## BRCA2 Breast cancer type 2 susceptibility protein in Homo sapiens

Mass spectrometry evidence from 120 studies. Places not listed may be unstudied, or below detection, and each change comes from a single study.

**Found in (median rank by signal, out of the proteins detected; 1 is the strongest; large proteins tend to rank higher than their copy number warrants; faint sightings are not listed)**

stool — #89 of 370 (1 study)
MO3.13 cells — #700 of 2000 (1 study)
iPSC-derived cardiac cells — #1400 of 6800 (1 study)
hESC-derived organoids — #1600 of 7200 (1 study)
D283 Med cells — #2000 of 9600 (1 study)
embryoid bodies — #2600 of 9500 (1 study)
heart left ventricle — #1700 of 4000 (2 studies, 760 to 2600)
gastric cancer cell lines — #2400 of 7500 (1 study)
ovarian carcinoma — #2000 of 4400 (1 study)
foreskin fibroblasts — #2900 of 9000 (1 study)
PANC-1 cells — #2900 of 7800 (3 studies, 1300 to 4600)
LNCaP AI cells — #2800 of 6700 (1 study)
lymphoma cell lines — #3500 of 9100 (1 study)
Ewing sarcoma cells — #3200 of 7300 (1 study)
LM2 cells — #3300 of 7400 (1 study)
WM239A cells — #3400 of 7200 (1 study)
HaCaT cells (Homo sapiens with Human alphaherpesvirus 1) — #3300 of 6600 (1 study)
brain microvascular endothelial cells — #2900 of 4900 (1 study)
HT-29 cells — #3700 of 8000 (2 studies, 3000 to 4400)
breast — #3200 of 5900 (1 study)
RC-K8 cells — #3800 of 7800 (1 study)
1321N1 cells — #4500 of 11000 (1 study)
HEK293T cells — #4000 of 7700 (6 studies, 3300 to 6700)
MCF7 cells — #4300 of 8300 (3 studies, 1900 to 5800)
OV81.2 cells — #4100 of 7200 (1 study)
HT-1080 cells — #4500 of 8500 (2 studies, 3900 to 5100)
luminal progenitor cells — #3700 of 5800 (1 study)
A549 cells — #3900 of 6300 (5 studies, 96 to 5200)
SUM159PT cells — #4100 of 7200 (1 study)
A375 cells — #4300 of 7900 (2 studies, 3000 to 5700)
embryonic stem cells — #4400 of 8000 (2 studies, 4100 to 4700)
A673 cells — #4000 of 6300 (1 study)
K029A cells — #4000 of 6300 (1 study)
induced pluripotent stem cells — #4300 of 7300 (6 studies, 2700 to 6600)
HaCaT cells — #4400 of 7500 (2 studies, 3300 to 5600)
T-ALL cells — #4500 of 7500 (1 study)
SEM cells — #4700 of 8100 (1 study)
Huh7 cells — #5100 of 9200 (2 studies, 4600 to 5500)
293T cells — #4600 of 7600 (1 study)
fibroblasts — #4600 of 7600 (1 study)
HepG2 cells — #4700 of 7700 (2 studies, 4600 to 4900)
OCI-Ly1 cells — #4800 of 7900 (1 study)
RKO cells — #4500 of 7000 (1 study)
Huh7 cells (Homo sapiens with Severe acute respiratory syndrome coronavirus 2) — #4700 of 7600 (1 study)
293T cells (Homo sapiens with Severe acute respiratory syndrome coronavirus 2) — #4700 of 7600 (1 study)
HEK293 cells — #4900 of 8000 (4 studies, 4300 to 5300)
mesenchymal stem cells — #4500 of 6800 (1 study)
NALM-6 cells — #4900 of 8100 (1 study)
CD4+ T cells — #4800 of 7700 (1 study)
MDA-MB-468 cells — #5800 of 11000 (1 study)
HCT116 cells — #5700 of 9600 (2 studies, 5200 to 6200)
SK-MEL-28 cells — #6100 of 11000 (1 study)
MAST109 cells — #5600 of 8700 (1 study)
OVCAR-3 cells — #5600 of 8700 (2 studies, 4200 to 7000)
K562 cells — #5500 of 8200 (2 studies)
Flp-In T-REx 293 cells — #5600 of 8300 (1 study)
SH-SY5Y cells — #6000 of 9400 (3 studies, 5100 to 6100)
Mast97 cells — #5800 of 8700 (1 study)
LS180 cells — #7300 of 11000 (1 study)

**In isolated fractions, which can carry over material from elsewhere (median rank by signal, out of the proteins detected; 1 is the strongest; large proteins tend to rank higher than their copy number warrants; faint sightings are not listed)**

HEK293T cells, microsomes — #750 of 5600 (1 study)
HEK293T cells, lysosomes — #560 of 2600 (1 study)
MCF-12F cells, mitochondria — #540 of 2100 (1 study)
T47D cells, mitochondria — #560 of 2100 (1 study)
Huh7 cells, nucleus — #930 of 4200 (1 study)

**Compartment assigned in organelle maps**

nucleus — U2OS cells, Flp-In 293 cells
nucleosol — HCC827 cells

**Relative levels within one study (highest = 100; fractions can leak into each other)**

HCC1937 cells 100, LCC2 cells 84, HCC1954 cells 71, HCC1187 cells 69, down to SK-BR-3 cells 52
HT-29 cells 100, induced pluripotent stem cells 83, RKO cells 47
foreskin fibroblasts 100, embryonic stem cells 55, embryoid bodies 43
fractions of neural stem cells: nucleus 100, whole 29, cytosol 20
fractions of HEK293T cells: microsomes 100, REEP5-positive ER membrane vesicles 98, whole 49
fractions of HEK293T cells: microsomes 100, SEC61b-positive ER membrane vesicles 55, whole 40

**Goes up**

human HEK293 cells | FLAG-UPF3A overexpression vs wild type | quantified only in UPF3A overexpression (n=4)
day-12 induced neurons derived from human H9 embryonic stem cells | CCPG1 loss added to FAM134A/B/C and TEX264 quadruple knockout (quintuple vs quadruple knockout) | 1.5x (n=3)
human induced pluripotent stem cells differentiated into keratinocytes in culture | passage 0 vs day 17 of differentiation | quantified only in Passage 0 (n=5)
human MDA-MB-231 breast cancer cells | palbociclib (7 days) vs DMSO, in serum-containing medium | 1.8x (n=2)
human MDA-MB-231 breast cancer cells | palbociclib (7 days) vs DMSO, serum-free medium for the last 24 h | 1.6x (n=3)
human PaTu-8902 pancreatic cancer cells | 500 nM brequinar (7 days) vs DMSO | 1.3x (n=3)
human PSN1 pancreatic cancer cells | JNJ-64619178 plus indisulam (96 h) vs DMSO | 1.6x (n=8)
human U251 glioblastoma cells under continuous temozolomide treatment | temozolomide for 6 days vs untreated | 2x (n=5)
tissue-engineered human veins | reconditioning with whole blood vs decellularized | 5.6x (n=15)

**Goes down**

primary normal human bronchial epithelial cells (NHBE) grown in culture | SARS-CoV infection vs mock, both vehicle-treated | quantified only in mock vehicle (n=6)
primary normal human bronchial epithelial cells (NHBE) grown in culture | SARS-CoV-2 infection vs mock, both vehicle-treated | quantified only in mock vehicle (n=6)
human Calu-3 cells | SARS-CoV-2 infection (24 h) vs mock | 1.3x (n=3)
10-week cortical organoids differentiated from human induced pluripotent stem cells vs human induced pluripotent stem cells (UCLiOO017-A-1 line) | cortical organoids (IDMA medium) vs undifferentiated iPSCs | quantified only in iPSC (n=3)
cultured human cells | covalent PIN1 inhibitor CL41 vs DMSO | 1.8x (n=2)
human HCC827 lung adenocarcinoma cells | gefitinib-resistant HCC827/GR vs parental HCC827 | quantified only in HCC827 parental (n=3)
human HEK293 wild-type cells | hypoxia (1% O2, 1 week) vs normoxia (21% O2) | 3.1x (n=3)
human HEK293T cells | chronic heat stress 39 °C for 1 day vs 37 °C, Hsp90α knockout | 2.4x (n=3)
human HEK293T cells | chronic heat stress 39 °C for 4 days vs 37 °C, Hsp90α knockout | 1.9x (n=3)
human HFFF-TERT telomerase-immortalised foreskin fibroblasts | MVA infection (12 h) vs mock-infected | 2.2x (n=2)
human HFFF-TERT telomerase-immortalised foreskin fibroblasts | MVA infection (18 h) vs mock-infected | 4x (n=2)
human HFFF-TERT telomerase-immortalised foreskin fibroblasts | MVA infection with cytosine arabinoside (18 h) vs mock-infected | 2.4x (n=2)
proliferative early-passage human IMR90 lung fibroblasts | DMAG-17 (3 days) vs untreated | quantified only in untreated (n=3)
proliferative early-passage human IMR90 lung fibroblasts | serum starvation (0.01% FBS, 1 day) vs complete medium | quantified only in untreated (n=3)
proliferative early-passage human IMR90 lung fibroblasts | hydrogen peroxide (2 h, lysed 24 h later) vs untreated | quantified only in untreated (n=3)
human IMR90 lung fibroblasts | replicative senescence vs proliferative, both treated with 8 uM Bortezomib for 4 h | 1.6x (n=4)
induced hepatocytes differentiated from human iPSCs in culture vs human induced pluripotent stem cells | induced hepatocytes vs iPSCs, both control | quantified only in iPSC control (n=5)
H9 human embryonic stem cells differentiating into induced neurons by NGN2 induction | day 2 vs day 0 of neuronal differentiation | 1.3x (n=2)
H9 human embryonic stem cells differentiating into induced neurons by NGN2 induction | day 4 vs day 0 of neuronal differentiation | 2.7x (n=2)
H9 human embryonic stem cells differentiating into induced neurons by NGN2 induction | day 6 vs day 0 of neuronal differentiation | 2.9x (n=2)
H9 human embryonic stem cells differentiating into induced neurons by NGN2 induction | day 8 vs day 0 of neuronal differentiation | 4x (n=2); this study has 2 more such comparisons
human iPSC-derived cells carrying doxycycline-inducible NGN2, cultured feeder-free | day 7 of neuronal induction vs undifferentiated iPSCs | quantified only in iPSC (n=3)
human iPSC-derived cells carrying doxycycline-inducible NGN2, cultured feeder-free | day 14 of neuronal induction vs undifferentiated iPSCs | quantified only in iPSC (n=3)
human iPSC-derived cardiomyocytes | day 60 vs day 5 of maturation, cTnC D65A mutant | 20x (n=3)
human iPSC-derived endothelial cells vs human induced pluripotent stem cells | iPSC-derived endothelial cells (day 21) vs undifferentiated iPSCs | 2.5x (n=3)
human induced pluripotent stem cells differentiated into keratinocytes in culture | day 17 of differentiation vs day 0 | quantified only in Day 0 (n=5)
human KOLF2.1J iPSCs differentiated into neurons in culture | day 10 of neuronal differentiation vs undifferentiated iPSCs | 2.2x (n=5)
human KOLF2.1J iPSCs differentiated into neurons in culture | day 14 of neuronal differentiation vs undifferentiated iPSCs | 2.3x (n=5)
human KOLF2.1J iPSCs differentiated into neurons in culture | day 21 of neuronal differentiation vs undifferentiated iPSCs | 2.9x (n=5)
human NGN3-inducible iPSC-derived neurons (NGN3m line) differentiated in culture | day 5 vs day 0 of doxycycline-induced NGN3 differentiation | quantified only in Day 0 (n=3)
chronically BRAF-inhibitor adapted human K029A melanoma cells | pitavastatin (24 h) vs DMSO, in LacZ-expressing cells | 1.5x (n=3)
human MCF7 breast cancer cells | long-term estrogen-deprived (LTED) vs parental, both serum-starved and unstimulated | quantified only in parental 0 min (n=3)
human OMM2.5 uveal melanoma cells expressing Cas9 with a doxycycline-inducible CDS2 sgRNA | doxycycline-induced CDS2 knockout vs DMSO vehicle | 1.6x (n=3)
human PANC-1 pancreatic cancer cells | RMC-7977 (168 h) vs DMSO | 2.3x (n=3)
human PaTu-8988T pancreatic cancer cells | 5 uM brequinar (24 h) vs DMSO | 1.4x (n=3)
human SH-SY5Y neuroblastoma cells | differentiation for 10 days vs undifferentiated, wild type | quantified only in WT undifferentiated (n=3)
human SW1222 colorectal cancer cells | hypoxia vs normoxia, both at pH 6.4 | 3.2x (n=3)
human SW1222 colorectal cancer cells | acidic pH 6.4 vs pH 7.4, both in hypoxia | 2.5x (n=3)

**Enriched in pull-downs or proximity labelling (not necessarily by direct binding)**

co-immunoprecipitates from transfected human cells | IL-23alpha co-IP vs empty vector, both UV-irradiated | 2.1x (n=3)
RNA pull-downs from nuclear extract of human cultured cells | modified AMANZI A RNA pull-down vs sense control RNA pull-down | 6.6x (n=3)
RNA pull-downs from nuclear extract of human cultured cells | unmodified AMANZI A RNA pull-down vs sense control RNA pull-down | 6x (n=3)
streptavidin pull-downs of BioID-labelled proteins from human Flp-In T-REx 293 cells | PIH1D1 BioID vs EGFP BioID, with FBS | quantified only in PIH1D1 FBS (n=3)
streptavidin pull-downs of BioID-labelled proteins from human Flp-In T-REx 293 cells | PIH1D1 BioID vs EGFP BioID, starvation | quantified only in PIH1D1 starved (n=3)
streptavidin pull-downs of biotinylated proteins from human HAP1 cells | TurboID-PARP7 pull-down vs parental cells without TurboID | quantified only in TurboID-PARP7 (n=3)
streptavidin pull-downs of biotinylated proteins from human HEK293 DPP9 knockout Flp-In T-REx cells | HA-miniTurboID-DPP9 S730A pull-down vs cells without bait, both with thapsigargin | quantified only in mTB-DPP9 S730A bait (n=2)
streptavidin pull-downs from human HEK293T cells transiently expressing BirA* fusion proteins | BirA*-LSD1 pull-down vs BirA*-NLS | 2.7x (n=3)
streptavidin pull-downs from human HEK293T cells transiently expressing BirA* fusion proteins | HDAC1-BirA* pull-down vs BirA*-NLS | 3x (n=3)
streptavidin pull-downs from human HEK293T cells transiently expressing BirA* fusion proteins | BirA*-CoREST1 pull-down vs BirA*-NLS | 3.8x (n=3)
streptavidin pull-downs from human HEK293T cells transiently expressing BirA* fusion proteins | BirA*-PHF21A pull-down vs BirA*-NLS | 4.3x (n=3)
streptavidin pull-downs of biotinylated proteins from human HEK293T cells expressing BioID-Myc constructs | BioID-Myc-EYA4 pull-down vs BioID-Myc alone | 17x (n=4)
BioID streptavidin pull-downs from human HEK293T cells | TRMT112-BirA* pull-down vs BirA* alone | quantified only in TRMT112 WT (n=5)
BioID streptavidin pull-downs from human HEK293T cells | TRMT112-BirA* pull-down vs eGFP-BirA* | quantified only in TRMT112 WT (n=5)
streptavidin pull-downs of biotinylated proteins from human HEK293T cells expressing miniTurbo fusions | ZNF746 miniTurbo pull-down (DMSO) vs NLS-miniTurbo control | 8.2x (n=3)
anti-FLAG pull-downs from human MDA-MB-231 cells | BRCA2 bait pull-down vs no-bait control, both etoposide-treated | quantified only in BRCA2 etoposide (n=3)
anti-FLAG pull-downs from human MDA-MB-231 cells | BRCA2 bait pull-down vs no-bait control, both untreated | quantified only in BRCA2 untreated (n=2)
human NCI-H69 small cell lung cancer cells | EZH2 ProtA-TurboID vs IgG control, after DMSO | 2.9x (n=3)
streptavidin pull-downs of biotinylated proteins from human RKO cells expressing TurboID-TRIM52 vs streptavidin pull-downs of biotinylated proteins from human RKO cells expressing TurboID-EGFP | TurboID-TRIM52 pull-down vs TurboID-EGFP pull-down, both untreated | 2.1x (n=3)
streptavidin pull-downs from human U2OS cells expressing myc-BirA* constructs | myc-BirA*-TLE1 proximity labelling vs myc-BirA* alone | quantified only in TLE1 bait (n=2)

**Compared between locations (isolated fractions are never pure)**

Homo sapiens | foreskin fibroblasts vs H9 embryonic stem cells | 1.8x higher (n=3)
human HEK293T cells expressing cleavable epitope-tagged REEP5 | microsomes vs cell lysate | 2x higher (n=3)
human HEK293T cells expressing cleavable epitope-tagged SEC61b | microsomes vs cell lysate | 2.4x higher (n=3)
human neural stem cells | nucleus vs whole cell input | 3.1x higher (n=4)
human neural stem cells | nucleus vs cytosol | 4.6x higher (n=4)
Homo sapiens | RKO cells vs iPSCs | 1.8x lower (n=3)

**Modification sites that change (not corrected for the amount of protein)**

K601 acetylation (P51587): human HAP1 cells | MS-275 (3 µM, 24 h) vs untreated | 1.5x higher (n=3)
K601 acetylation (P51587): human HAP1 cells | HDAC2 knockout with catalytically inactive HDAC2 vs wild type | 1.9x higher (n=3)
S1680 phosphorylation (P51587): human OVCAR5 ovarian cancer cells | cisplatin for 24 h vs untreated, V5 control cells | 2.3x lower (n=4)
S1680 phosphorylation (P51587): human OVCAR5 ovarian cancer cells | cisplatin for 24 h vs untreated, V5-CT45 cells | 2.1x lower (n=4)
S1818 phosphorylation (P51587): human DLD-1 cells | 10% serum (10 min) vs untreated | 1.8x lower (n=4)
S2095 phosphorylation (P51587): human OVCAR5 ovarian cancer cells | cisplatin for 24 h vs untreated, V5-CT45 cells | 2.3x lower (n=4)
S3239 phosphorylation (P51587): human OVCAR5 ovarian cancer cells | cisplatin for 24 h vs untreated, V5 control cells | 2.3x lower (n=4)
S3239 phosphorylation (P51587): human OVCAR5 ovarian cancer cells | cisplatin for 24 h vs untreated, V5-CT45 cells | 2.6x lower (n=4)
S3319 phosphorylation (P51587): human HepG2 cells | 10% serum (10 min) vs untreated | 4.3x higher (n=4)
S3319 phosphorylation (P51587): human pluripotent stem cells differentiating into cerebral organoids | 8 days vs 0 min of differentiation | 1.4x lower (n=4)
S492 phosphorylation (P51587): human HaCaT cells | 10% serum (10 min) vs untreated | 2x lower (n=4)
S492 phosphorylation (P51587): human PANC-1 pancreatic carcinoma cells | vvDD-IL2 vaccinia virus infection vs mock | 1.6x lower (n=4)
S492 phosphorylation (P51587): human pluripotent stem cells differentiating into cerebral organoids | 8 days vs 0 min of differentiation | 1.5x lower (n=4)
S93 phosphorylation (P51587): human NCI-H358 lung cancer cells | MRTX1257 (24 h) vs DMSO | 2.8x lower (n=4)
S93 phosphorylation (P51587): human MIA PaCa-2 pancreatic cancer cells | MRTX1257 (24 h) vs DMSO | 2.7x lower (n=4)
S93 phosphorylation (P51587): human PANC-1 pancreatic carcinoma cells | vvDD-IL2 vaccinia virus infection vs mock | 1.4x lower (n=4)
S93 phosphorylation (P51587): human pancreatic ductal adenocarcinoma cells | copanlisib (24 h) vs vehicle control (24 h) | 2x lower (n=3)
S93 phosphorylation (P51587): human pancreatic ductal adenocarcinoma cells | copanlisib plus subasumstat (24 h) vs vehicle control (24 h) | 1.6x lower (n=3)
S93 phosphorylation (P51587): human RPE1 epithelial cells | DYRK1B-SFB overexpression (doxycycline, 36 h) vs DYRK1B control line | 1.5x lower (n=2)
S93 phosphorylation (P51587): human pluripotent stem cells differentiating into cerebral organoids | 4 days vs 0 min of differentiation | 1.4x lower (n=4)
S93 phosphorylation (P51587): human pluripotent stem cells differentiating into cerebral organoids | 8 days vs 0 min of differentiation | 1.8x lower (n=4)
S93 phosphorylation (P51587): human SW837 colorectal cancer cells | MRTX1257 (24 h) vs DMSO | 1.4x lower (n=4)
T2035 phosphorylation (P51587): human BL-2 Burkitt lymphoma cells | 30 min anti-IgM stimulation vs unstimulated, both with DMSO solvent | 1.5x higher (n=2)
T2035 phosphorylation (P51587): human DLD-1 cells | 10% serum (10 min) vs untreated | 3.9x higher (n=4)
T772 phosphorylation (P51587): human DLD-1 cells | 10% serum (10 min) vs untreated | 2.9x higher (n=4)
Y71 phosphorylation (P51587): human SU-DHL-4 cells | additional 10% serum (10 min) vs untreated | 2.8x higher (n=4)